High-affinity branched-chain amino acid transport, ATP-binding protein (livF), Bordetella pertussis [Q7VYP2]

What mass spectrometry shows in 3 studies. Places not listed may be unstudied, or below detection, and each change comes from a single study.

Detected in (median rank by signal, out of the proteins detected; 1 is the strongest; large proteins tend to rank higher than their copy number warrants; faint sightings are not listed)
- cultured cells; rank 1100 of 1900 (2 studies, 920 to 1200)

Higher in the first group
- RisR (BP3222) deletion vs wild type, both under virulent non-modulating conditions, in Bordetella pertussis Tohama I cells grown in Stainer-Scholte medium: 1.6x (n=5)

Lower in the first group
- hfq deletion vs wild type, both in iron-replete medium, in Bordetella pertussis Tohama I cultured in Steiner-Scholte medium: quantified only in WT iron-replete (n=4)
- iron-depleted vs iron-replete medium, wild type, in Bordetella pertussis Tohama I cultured in Steiner-Scholte medium: quantified only in WT iron-replete (n=4)